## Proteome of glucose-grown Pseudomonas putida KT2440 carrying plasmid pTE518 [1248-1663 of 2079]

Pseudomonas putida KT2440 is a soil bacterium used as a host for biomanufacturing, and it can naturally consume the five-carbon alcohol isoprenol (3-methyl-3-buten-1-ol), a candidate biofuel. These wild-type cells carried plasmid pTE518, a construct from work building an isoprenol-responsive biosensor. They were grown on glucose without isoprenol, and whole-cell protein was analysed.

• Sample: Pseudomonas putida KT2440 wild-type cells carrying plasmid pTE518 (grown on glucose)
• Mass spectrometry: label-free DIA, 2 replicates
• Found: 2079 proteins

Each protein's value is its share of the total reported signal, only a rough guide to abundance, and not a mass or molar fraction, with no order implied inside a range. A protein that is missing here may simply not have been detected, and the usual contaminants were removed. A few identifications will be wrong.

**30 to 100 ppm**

| gene | protein |
| --- | --- |
| adh | 2,3-butanediol dehydrogenase |
| allA | Ureidoglycolate lyase |
| ampC | Beta-lactamase |
| anmK | Anhydro-N-acetylmuramic acid kinase |
| apaG | Protein ApaG |
| apaH | Bis(5'-nucleosyl)-tetraphosphatase, symmetrical |
| apt | Adenine phosphoribosyltransferase |
| arcD | Arginine/ornithine antiporter |
| argE | Acetylornithine deacetylase |
| aruF | Arginine N-succinyltransferase |
| benA | Benzoate dioxygenase, alpha subunit |
| bglX | Periplasmic beta-glucosidase |
| bolA | BolA protein |
| cadA-2 | Cadmium translocating P-type ATPase |
| cbpM | Chaperone modulatory protein CbpM |
| ccoN-2 | Cytochrome c oxidase, cbb3-type, subunit I |
| cmaX | CmaX protein |
| cmpX | CmpX protein |
| coaE | Dephospho-CoA kinase |
| colR | DNA-binding response regulator ColR |
| creA | CreA protein |
| csdA | Probable cysteine desulfurase |
| cumA | Multicopper oxidase |
| cyaY | Iron-sulfur cluster assembly protein CyaY |
| cysE | Serine O-acetyltransferase |
| cysM | Cysteine synthase |
| cysP | Sulfate ABC transporter, periplasmic sulfate-binding protein |
| dadA2 | D-amino acid dehydrogenase 2 |
| dapE | Succinyl-diaminopimelate desuccinylase |
| dapF | Diaminopimelate epimerase |
| dbpA | ATP-dependent RNA helicase DbpA |
| dnaB | Replicative DNA helicase |
| dnaE | DNA-directed DNA polymerase |
| dnaG | DNA primase |
| dnaX | DNA polymerase III, gamma and tau subunits |
| dppB | Dipeptide ABC transporter, permease protein |
| dppF | Dipeptide ABC transporter, ATP-binding protein |
| dsbE | Thiol:disulfide interchange protein DsbE |
| dsrE | DsrE protein |
| dut | Deoxyuridine 5'-triphosphate nucleotidohydrolase |
| dxr | 1-deoxy-D-xylulose 5-phosphate reductoisomerase |
| epd | D-erythrose-4-phosphate dehydrogenase |
| est | Esterase |
| fadDx | Acyl-CoA ligase |
| fadH | 2,4-dienoyl-CoA reductase FadH |
| fdhA | Formaldehyde dehydrogenase, glutathione-independent |
| fdhE | Protein FdhE homolog |
| fliS | Flagellar biosynthetis protein FliS |
| ftsE | Cell division ABC transporter, ATP-binding protein FtsE |
| ftsX | Cell division protein FtsX |
| galE | UDP-glucose-4-epimerase |
| gcvP1 | Glycine dehydrogenase (decarboxylating) 1 |
| glnD | Bifunctional uridylyltransferase/uridylyl-removing enzyme |
| gmhA | Phosphoheptose isomerase |
| gmhB | D-glycero-beta-D-manno-heptose-1,7-bisphosphate 7-phosphatase |
| gmk | Guanylate kinase |
| hemH | Ferrochelatase |
| hexR | HTH-type transcriptional regulator HexR |
| hisI | Phosphoribosyl-AMP cyclohydrolase |
| hmgA | Homogentisate 1,2-dioxygenase |
| hsdS | Type I restriction-modification system, S subunit |
| hutC | Histidine utilization repressor |
| hutH | Histidine ammonia-lyase |
| hutI | Imidazolonepropionase |
| ihfB | Integration host factor subunit beta |
| infA | Translation initiation factor IF-1 |
| iscA | Iron-binding protein IscA |
| ispA | Geranyltranstransferase |
| ispF | 2-C-methyl-D-erythritol 2,4-cyclodiphosphate synthase |
| lctP | L-lactate transporter |
| lipB | Octanoyltransferase |
| lolD | Lipoprotein-releasing system ATP-binding protein LolD |
| lpxD | UDP-3-O-acylglucosamine N-acyltransferase |
| metN1 | Methionine import ATP-binding protein MetN 1 |
| metR-1 | Transcriptional activator MetR |
| mgtE | Magnesium transporter MgtE |
| miaA | tRNA dimethylallyltransferase |
| moaC | Cyclic pyranopterin monophosphate synthase |
| murB | UDP-N-acetylenolpyruvoylglucosamine reductase |
| murU | N-acetylmuramate alpha-1-phosphate uridylyltransferase |
| mutM | Formamidopyrimidine-DNA glycosylase |
| nadK | NAD kinase |
| orn | Oligoribonuclease |
| paaH | 3-hydroxybutyryl-CoA dehydrogenase |
| phoB | DNA-binding response regulator PhoB |
| phoQ | Histidine kinase |
| pncB | Nicotinate phosphoribosyltransferase |
| pntB | NAD(P) transhydrogenase subunit beta |
| PP_0002 | Uncharacterized protein PP_0002 |
| PP_0058 | 1-acyl-sn-glycerol-3-phosphate acyltransferase, putative |
| PP_0063 | Lipid A biosynthesis lauroyl acyltransferase, putative |
| PP_0103 | Cytochrome c oxidase subunit 2 |
| PP_0120 | Zinc ABC transporter, periplasmic zinc-binding protein ZnuA, putative |
| PP_0139 | Lipoprotein, putative |
| PP_0140 | Mce/MlaD domain-containing protein |
| PP_0196 | ABC transporter, ATP-binding protein, putative |
| PP_0226 | Cysteine ABC transporter, permease protein, putative |
| PP_0285 | Probable Fe(2+)-trafficking protein |
| PP_0294 | Glycine betaine/L-proline ABC transporter, ATP-binding subunit |
| PP_0308 | Dipeptidase, putative |
| PP_0333 | Retropepsin-like aspartic endopeptidase domain-containing protein |
| PP_0335 | Glutathione S-transferase family protein |
| PP_0346 | Heptose kinase WapQ, putative |
| PP_0354 | CBS domain protein |
| PP_0386 | Sensory box protein |
| PP_0430 | Uncharacterized protein |
| PP_0500 | dTDP-4-rhamnose reductase-related protein |
| PP_0501 | NAD-dependent epimerase/dehydratase family protein |
| PP_0509 | Uncharacterized protein |
| PP_0512 | Lipoprotein |
| PP_0566 | Translation initiation factor SUI1 |
| PP_0574 | DNA-binding response regulator, LuxR family |
| PP_0599 | PqiB family protein |
| PP_0619 | Branched-chain amino acid ABC transporter, periplasmic amino acid-binding protein |
| PP_0693 | Chromosome partitioning protein ParA |
| PP_0756 | Phospholipid/glycerol acyltransferase domain-containing protein |
| PP_0772 | Metallo-beta-lactamase family protein |
| PP_0790 | Inner membrane protein AmpE |
| PP_0804 | Protein secretion ABC efflux system, permease and ATP-binding protein |
| PP_0805 | Outer membrane efflux protein |
| PP_0837 | Regulator of flagellation |
| PP_0891 | Lipid/polyisoprenoid-binding YceI-like domain-containing protein |
| PP_0982 | Lipopolysaccharide export system permease protein LptF |
| PP_0995 | DUF1109 domain-containing protein |
| PP_1013 | Histidine kinase |
| PP_1056 | Iron-chelator utilization protein, putative |
| PP_1057 | Transcriptional regulator, PadR family |
| PP_1077 | Cys-tRNA(Pro)/Cys-tRNA(Cys) deacylase |
| PP_1126 | Hydrolase, putative |
| PP_1152 | Membrane fusion protein, putative |
| PP_1191 | S4 domain protein |
| PP_1201 | Bacterial virulence domain-containing protein |
| PP_1202 | Membrane protein, putative |
| PP_1207 | HIT domain-containing protein |
| PP_1236 | Glycine cleavage system transcriptional repressor, putative |
| PP_1262 | Transcriptional regulator, LysR family |
| PP_1274 | Oxidoreductase, short-chain dehydrogenase/reductase family |
| PP_1363 | Tetratricopeptide repeat protein |
| PP_1373 | Low-affinity inorganic phosphate transporter |
| PP_1406 | DUF4917 domain-containing protein |
| PP_1418 | Tricarboxylate transport protein TctC, putative |
| PP_1442 | Proteinase inhibitor I42 chagasin domain-containing protein |
| PP_1466 | Long-chain acyl-CoA thioester hydrolase family protein |
| PP_1475 | CAIB/BAIF family protein |
| PP_1498 | Lipoprotein, putative |
| PP_1500 | Lipoprotein, putative |
| PP_1501 | Lipoprotein |
| PP_1507 | tRNA threonylcarbamoyladenosine biosynthesis protein TsaB |
| PP_1549 | Transcriptional regulator, Cro/CI family |
| PP_1628 | CinA domain protein |
| PP_1631 | AMP nucleosidase |
| PP_1668 | DnaA family protein |
| PP_1738 | Serine/threonine protein kinase |
| PP_1743 | Sodium:solute symporter family protein |
| PP_1779 | Lipopolysaccharide ABC export system, ATP-binding protein |
| PP_1790 | Acylneuraminate cytidylyltransferase, putative |
| PP_1843 | Magnesium/cobalt transporter, MIT family |
| PP_1894 | Glutathione S-transferase family protein |
| PP_1958 | Uncharacterized protein |
| PP_1959 | Uncharacterized protein |
| PP_1964 | Deoxynucleotide monophosphate kinase, putative |
| PP_1967 | Deoxyribonuclease, TatD family |
| PP_1968 | Transcriptional regulator, TetR family |
| PP_1970 | Lipoprotein, putative |
| PP_1998 | Cell division protein |
| PP_2021 | L-alpha-hydroxyglutaric acid gamma-lactonase |
| PP_2037 | Aldolase, putative |
| PP_2140 | PasA protein |
| PP_2147 | Peptidoglycan-binding protein CsiV |
| PP_2195 | Periplasmic polyamine-binding protein, putative |
| PP_2247 | Endoribonuclease, putative |
| PP_2264 | Sugar ABC transporter, periplasmic sugar-binding protein, putative |
| PP_2296 | MarR family transcriptional regulator |
| PP_2306 | Lipoprotein, putative |
| PP_2311 | Hydrolase, TatD family |
| PP_2323 | Conserved domain protein |
| PP_2330 | ATP-grasp domain-containing protein |
| PP_2345 | PepSY domain-containing protein |
| PP_2356 | Phytochrome family protein, putative |
| PP_2359 | Type 1 pili subunit CsuA/B protein, putative |
| PP_2474 | Glutathione S-transferase family protein |
| PP_2476 | Alcohol dehydrogenase, zinc-containing |
| PP_2526 | Integral membrane protein |
| PP_2545 | Trans-aconitate methyltransferase, putative |
| PP_2568 | Ring-cleaving dioxygenase |
| PP_2573 | Glyoxalase family protein |
| PP_2583 | Acetyltransferase, GNAT family |
| PP_2646 | YspA cpYpsA-related SLOG domain-containing protein |
| PP_2806 | Transcriptional regulator, TetR family |
| PP_3100 | Type VI secretion protein |
| PP_3123 | CoA-transferase, subunit B, putative |
| PP_3126 | Polysaccharide export protein, putative |
| PP_3130 | Uncharacterized protein |
| PP_3138 | VirK domain protein |
| PP_3139 | Glycosyl transferase, group 1 family protein |
| PP_3141 | Glycosyl transferase, WecB/TagA/CpsF family |
| PP_3290 | Universal stress protein family |
| PP_3406 | Acetyltransferase, GNAT family |
| PP_3414 | Methyl-accepting chemotaxis transducer/sensory box protein |
| PP_3415 | Transcriptional regulator, LacI family |
| PP_3441 | Uncharacterized protein |
| PP_3484 | Response regulator |
| PP_3506 | Magnesium chelatase, subunit ChII |
| PP_3509 | Glyoxalase family protein |
| PP_3569 | Quinate dehydrogenase (Pyrroloquinoline-quinone), putative |
| PP_3585 | RND transporter, membrane fusion protein |
| PP_3602 | Ketoglutarate semialdehyde dehydrogenase |
| PP_3621 | Isoquinoline 1-oxidoreductase, alpha subunit, putative |
| PP_3629 | PhnB-like domain-containing protein |
| PP_3706 | ATP-grasp fold RimK-type domain-containing protein |
| PP_3724 | Acyl-CoA synthetase, putative |
| PP_3757 | Response regulator |
| PP_3806 | Hydrolase, isochorismatase family |
| PP_3834 | non-specific serine/threonine protein kinase |
| PP_3997 | Glycosyl transferase, putative |
| PP_4059 | Trehalose synthase, putative |
| PP_4066 | Enoyl-CoA hydratase, putative |
| PP_4199 | Lipoprotein, putative |
| PP_4212 | Pyoverdine biosynthesis related protein |
| PP_4222 | SyrP protein, putative |
| PP_4268 | Nucleoid-associated protein PP_4268 |
| PP_4286 | Polysaccharide deacetylase family protein |
| PP_4287 | 2-oxo-4-hydroxy-4-carboxy-5-ureidoimidazoline decarboxylase |
| PP_4293 | Nucleoside-specific outer membrane channel protein Tsx |
| PP_4316 | D-isomer specific 2-hydroxyacid dehydrogenase family protein |
| PP_4319 | Lipoprotein |
| PP_4334 | ParA family protein |
| PP_4483 | Basic amino acid ABC transporter, ATP-binding protein |
| PP_4488 | DUF2790 domain-containing protein |
| PP_4583 | Peptidase, putative |
| PP_4617 | Leucine dehydrogenase |
| PP_4619 | Maleylacetoacetate isomerase, putative |
| PP_4632 | Oxidoreductase, short-chain dehydrogenase/reductase family |
| PP_4636 | Beta-ketothiolase |
| PP_4668 | Transcriptional regulator, LysR family |
| PP_4682 | Lipoprotein, putative |
| PP_4685 | TfoX C-terminal domain-containing protein |
| PP_4686 | Lipoprotein, putative |
| PP_4737 | D-lactate dehydrogenase, putative |
| PP_4780 | Acyl-CoA dehydrogenase, putative |
| PP_4785 | Sel1 repeat family protein |
| PP_4842 | Branched-chain amino acid ABC transporter, permease protein, putative |
| PP_4845 | Branched-chain amino acid ABC transporter, ATP-binding protein, putative |
| PP_4938 | Glycosyl transferase, putative |
| PP_4940 | Glycosyltransferase |
| PP_4961 | Lipoprotein, putative |
| PP_4969 | DUF1090 domain-containing protein |
| PP_5006 | Transcriptional regulator, TetR family |
| PP_5023 | Amino acid ABC transporter, permease protein |
| PP_5034 | Uncharacterized 21.2 kDa protein in hutC 3'region |
| PP_5090 | Cell division protein |
| PP_5094 | Pyridoxal phosphate homeostasis protein |
| PP_5113 | Predicted Zn-dependent peptidases |
| PP_5114 | Ribosomal RNA small subunit methyltransferase D |
| PP_5163 | Acetyltransferase, CysE/LacA/LpxA/NodL family |
| PP_5175 | HlyD family secretion protein |
| PP_5203 | 5-formyltetrahydrofolate cyclo-ligase |
| PP_5207 | ABC transporter, ATP-binding protein/permease protein, putative |
| PP_5209 | Flagellar protein FliL |
| PP_5210 | Alcohol dehydrogenase, zinc-containing |
| PP_5212 | Oxidoreductase, iron-sulfur-binding |
| PP_5331 | Long-chain acyl-CoA thioester hydrolase family protein |
| PP_5340 | Acetylpolyamine aminohydrolase |
| PP_5341 | ABC transporter, periplasmic polyamine-binding protein, putative |
| PP_5345 | Acetyltransferase, GNAT family |
| prmA | Ribosomal protein L11 methyltransferase |
| pxpA2 | 5-oxoprolinase subunit A 2 |
| quiC1 | 3-dehydroshikimate dehydratase |
| recG | ATP-dependent DNA helicase RecG |
| rhlB | ATP-dependent RNA helicase RhlB |
| ribD | Riboflavin biosynthesis protein RibD |
| rlmE | Ribosomal RNA large subunit methyltransferase E |
| rlmG | Ribosomal RNA large subunit methyltransferase G |
| rmlC | dTDP-4-dehydrorhamnose 3,5-epimerase |
| rnc | Ribonuclease 3 |
| rnk | Nucleoside diphosphate kinase regulator |
| rsgA | Small ribosomal subunit biogenesis GTPase RsgA |
| rsmB | Ribosomal RNA small subunit methyltransferase B |
| rsmC | Ribosomal RNA small subunit methyltransferase C |
| rubB | Rubredoxin reductase |
| ruvA | Holliday junction branch migration complex subunit RuvA |
| ruvB | Holliday junction branch migration complex subunit RuvB |
| sbcB | Exodeoxyribonuclease I |
| sbcC | Exonuclease SbcC |
| sda-2 | L-serine dehydratase, iron-sulfur-dependent, single chain form |
| smpB | SsrA-binding protein |
| sspB | Stringent starvation protein B |
| thiC | Phosphomethylpyrimidine synthase |
| thyA | Thymidylate synthase |
| trmJ | tRNA (cytidine/uridine-2'-O-)-methyltransferase TrmJ |
| tsaC | Threonylcarbamoyl-AMP synthase |
| ttg2B | Toluene tolerance ABC efflux transporter, permease |
| ttg2E | Toluene-tolerance protein |
| ubiD | 3-octaprenyl-4-hydroxybenzoate carboxy-lyase |
| ubiH | 2-octaprenyl-6-methoxyphenyl hydroxylase |
| ureA | Urease subunit gamma |
| ureB | Urease subunit beta |
| xseB | Exodeoxyribonuclease 7 small subunit |
| zwf-3 | Glucose-6-phosphate 1-dehydrogenase |

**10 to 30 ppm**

| symbol | description |
| --- | --- |
| algW | HtrA-like protease AlgW |
| anr | Transcriptional regulator Anr |
| aroE-1 | Shikimate dehydrogenase (NADP(+)) |
| aroK | Shikimate kinase |
| bioF | 8-amino-7-oxononanoate synthase |
| bioH | Biotin biosynthesis protein BioH |
| cobJ | Precorrin-3B C17-methyltransferase |
| cysQ | 3'(2'),5'-bisphosphate nucleotidase |
| dadX | Alanine racemase, catabolic |
| envZ | Histidine kinase |
| estC | Carboxylesterase |
| fadB2x | 3-hydroxyacyl-CoA dehydrogenase FadB2x |
| flhF | Flagellar biosynthetic protein FlhF |
| glyA1 | Serine hydroxymethyltransferase 1 |
| hemN | Coproporphyrinogen-III oxidase |
| hflD | High frequency lysogenization protein HflD homolog |
| hslR | Heat shock protein 15 |
| htpX | Protease HtpX |
| kdtA | 3-deoxy-D-manno-octulosonic-acid transferase |
| ldhA | D-lactate dehydrogenase |
| lolE | Lipoprotein releasing system, permease protein |
| lpxB | Lipid-A-disaccharide synthase |
| maf-2 | 7-methyl-GTP pyrophosphatase |
| mexT | Transcriptional regulator MexT |
| moeA | Molybdopterin biosynthesis MoeA protein |
| mraZ | Transcriptional regulator MraZ |
| mrcB | Penicillin-binding protein 1B |
| msrB | Peptide methionine sulfoxide reductase MsrB |
| oprD | Porin D |
| pcaC | 4-carboxymuconolactone decarboxylase |
| plsB | Glycerol-3-phosphate acyltransferase |
| PP_0130 | N-acetylmuramoyl-L-alanine amidase family protein |
| PP_0263 | Sigma-54 dependent response regulator |
| PP_0576 | Lipoprotein, putative |
| PP_0580 | MaoC domain protein |
| PP_0624 | Laccase domain protein |
| PP_0707 | Membrane protein, putative |
| PP_0735 | Molybdopterin biosynthesis MoeB protein, putative |
| PP_1289 | UPF0246 protein PP_1289 |
| PP_1349 | Corrinoid adenosyltransferase |
| PP_1400 | Dicarboxylate MFS transporter |
| PP_1617 | Esterase, putative |
| PP_1643 | DUF2069 domain-containing protein |
| PP_1647 | DUF306 domain-containing protein |
| PP_1658 | Nucleoprotein/polynucleotide-associated enzyme |
| PP_1737 | ABC transporter |
| PP_1898 | MotA/TolQ/ExbB proton channel family protein |
| PP_1987 | Methlytransferase, UbiE/COQ5 family |
| PP_2018 | BNR domain protein |
| PP_2053 | DUF3144 domain-containing protein |
| PP_2102 | Deoxyguanosinetriphosphate triphosphohydrolase, putative |
| PP_2130 | Soluble lytic transglycosylase, putative |
| PP_2332 | Retropepsin-like aspartic endopeptidase domain-containing protein |
| PP_2472 | Transcriptional regulator, MerR family |
| PP_2505 | GAF domain/GGDEF domain protein |
| PP_2739 | Sensory box protein, putative |
| PP_2882 | 2-hydroxychromene-2-carboxylate isomerase, putative |
| PP_2944 | Histidine kinase |
| PP_3081 | YbhB/YbcL family Raf kinase inhibitor-like protein |
| PP_3092 | Type IV / VI secretion system DotU domain-containing protein |
| PP_3093 | Type VI secretion system baseplate subunit TssK |
| PP_3120 | Oxidoreductase, aldo/keto reductase family |
| PP_3131 | O-antigen ligase-related domain-containing protein |
| PP_3166 | Catechol 1,2-dioxygenase |
| PP_3209 | Chlorohydrolase, putative |
| PP_3212 | Rieske 2Fe-2S family protein |
| PP_3364 | Response regulator |
| PP_3456 | Multidrug efflux RND transporter |
| PP_3525 | FAD/FMN-containing dehydrogenase |
| PP_3707 | DUF6602 domain-containing protein |
| PP_3800 | Periplasmic protein |
| PP_3801 | Cation ABC transporter, periplasmic cation-binding protein, putative |
| PP_3825 | DUF1883 domain-containing protein |
| PP_3922 | SohB protein, peptidase U7 family |
| PP_4030 | Enoyl-CoA hydratase/isomerase family protein |
| PP_4163 | DUF4892 domain-containing protein |
| PP_4277 | Transcriptional regulator, GntR family |
| PP_4313 | Peptidyl-prolyl cis-trans isomerase |
| PP_4362 | HPt domain-containing protein |
| PP_4363 | Sensor histidine kinase/response regulator |
| PP_4422 | Succinate-semialdehyde dehydrogenase, putative |
| PP_4424 | Transcriptional regulator, AsnC family |
| PP_4523 | Agmatinase, putative |
| PP_4542 | ABC transporter, ATP-binding protein/permease protein, putative |
| PP_4563 | S1 motif domain-containing protein |
| PP_4594 | Cystathionine gamma-synthase, putative |
| PP_4732 | Coenzyme Q-binding protein COQ10 START domain-containing protein |
| PP_4814 | ATP-dependent protease La domain protein |
| PP_4836 | Copper chaperone PCu(A)C |
| PP_4849 | DnaK protein, putative |
| PP_4851 | Phosphate starvation-inducible protein, PSIF |
| PP_4856 | Bacterioferritin, putative |
| PP_4906 | HDOD domain-containing protein |
| PP_4932 | D-arabinose 1-dehydrogenase |
| PP_4933 | Metal ABC transporter ATPase |
| PP_4985 | Ribosomal RNA small subunit methyltransferase E |
| PP_4987 | Chemotaxis protein, putative |
| PP_5002 | Gamma-butyrobetaine hydroxylase-like N-terminal domain-containing protein |
| PP_5012 | Ubiquinone biosynthesis accessory factor UbiJ |
| PP_5067 | Potassium efflux system protein KefA, putative |
| PP_5126 | HDOD domain-containing protein |
| PP_5152 | SdiA-regulated domain-containing protein |
| PP_5205 | EVE domain-containing protein |
| PP_5259 | Transcriptional regulator, LysR family |
| PP_5388 | Probable exported copper efflux protein |
| queC | 7-cyano-7-deazaguanine synthase |
| queF | NADPH-dependent 7-cyano-7-deazaguanine reductase |
| rbsR | Ribose operon repressor |
| rlmJ | Ribosomal RNA large subunit methyltransferase J |
| rpoS | RNA polymerase sigma factor RpoS |
| sbcD | Exonuclease SbcD |
| sdhE | FAD assembly factor SdhE |
| selA | L-seryl-tRNA(Sec) selenium transferase |
| sixA | Phosphohistidine phosphatase SixA |
| thiI | tRNA sulfurtransferase |
| tolA | Biopolymer transport protein TolA |
| zwf-2 | Glucose-6-phosphate 1-dehydrogenase |